Itgb2 Integrin beta in Rattus norvegicus [B2RYB8]

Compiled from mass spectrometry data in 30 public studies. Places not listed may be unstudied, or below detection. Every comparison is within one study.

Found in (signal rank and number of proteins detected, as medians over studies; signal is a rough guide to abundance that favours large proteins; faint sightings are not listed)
- biotube graft [#39 of 1600 (1 study)]
- NR8383 cells [#270 of 6000 (1 study)]
- thymus [#410 of 3800 (1 study)]
- blood [#440 of 1400 (1 study)]
- skin [#400 of 780 (1 study)]
- lung [#1600 of 7600 (2 studies, 1500 to 1600)]
- atrial cardiomyocytes [#1400 of 4400 (1 study)]
- glomerulus [#2200 of 6200 (1 study)]
- spinal cord [#3100 of 6900 (2 studies, 2200 to 4000)]
- kidney [#3300 of 7600 (2 studies)]
- skeletal muscle [#2200 of 3400 (1 study)]
- liver [#2500 of 4100 (3 studies, 1000 to 3500)]
- cardiomyocytes [#2700 of 4700 (2 studies, 2000 to 3400)]
- hippocampus [#3500 of 7300 (2 studies, 3400 to 3600)]
- frontal cortex [#3200 of 5800 (2 studies, 3100 to 3300)]
- neurointermediate lobe of pituitary [#3800 of 7400 (2 studies, 3500 to 4000)]
- trigeminal ganglion [#3200 of 4800 (1 study)]
- left atrium [#3700 of 5600 (1 study)]

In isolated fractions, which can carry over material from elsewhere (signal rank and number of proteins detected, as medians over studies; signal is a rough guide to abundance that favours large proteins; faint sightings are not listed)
- spleen, extracellular matrix extract [#36 of 480 (1 study)]
- right ventricle, mitochondria [#500 of 2500 (1 study)]

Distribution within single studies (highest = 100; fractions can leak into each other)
- lung 100, skeletal muscle 58, kidney 20
- microvascular fragment spheroids 100, angiotumoroids 17

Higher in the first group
- MCAO with 7 days reperfusion vs sham, in right cerebral cortex of adult rats: 3.2-fold (n=4)
- MCAO with 14 days reperfusion vs sham, in right cerebral cortex of adult rats: 2.8-fold (n=4)
- NHE6 knockout vs wild type, in hippocampus of young (1.5-month-old) male rats: 2-fold (n=7)
- NHE6 knockout vs wild type, in hippocampus of 8.5-month-old male rats: 2.3-fold (n=7)
- 3 h after oleic acid vs before treatment, in lung tissue of rats: 2.6-fold (n=3)
- 6 h after oleic acid vs before treatment, in lung tissue of rats: 2.4-fold (n=3)
- 24 h after oleic acid vs before treatment, in lung tissue of rats: 1.5-fold (n=3)

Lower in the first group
- angiotumoroid (tumor cells plus microvascular fragments) vs microvascular fragment spheroid, in angiotumoroids of primary rat breast tumor cells co-cultured with adipose-derived microvascular fragments in low-attachment culture vs spheroids of rat adipose-derived microvascular fragments grown in low-attachment culture: 5.3-fold (n=4)

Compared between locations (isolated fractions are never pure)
- defect callus with scaffold vs contralateral bone, diabetic rats, 21 days, in femoral bone tissue of rats: 1.6-fold lower (n=4)
- tubules vs glomeruli, after ex vivo perifusion, in Rattus norvegicus: 11-fold lower (n=3)
- left atrium vs left ventricle, in heart tissue of rats: 2.7-fold higher (n=3)
- lung vs kidney, in Rattus norvegicus: 4.3-fold higher (n=4)
- leg muscle vs kidney, in Rattus norvegicus: 2.4-fold higher (n=4)